== A0A140VKH7 – Testis tissue sperm-binding protein Li 94mP, Homo sapiens ==

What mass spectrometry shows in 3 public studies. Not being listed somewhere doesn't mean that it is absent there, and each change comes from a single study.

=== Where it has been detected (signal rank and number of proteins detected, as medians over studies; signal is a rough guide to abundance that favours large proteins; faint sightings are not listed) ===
mitral valve | #300 of 780 (1 study)
coronary artery smooth muscle cells | #1600 of 3400 (1 study)

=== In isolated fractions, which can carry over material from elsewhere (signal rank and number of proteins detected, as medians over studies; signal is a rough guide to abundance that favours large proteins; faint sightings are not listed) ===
RPE-1 cells, cell-derived extracellular matrix | #180 of 1200 (1 study)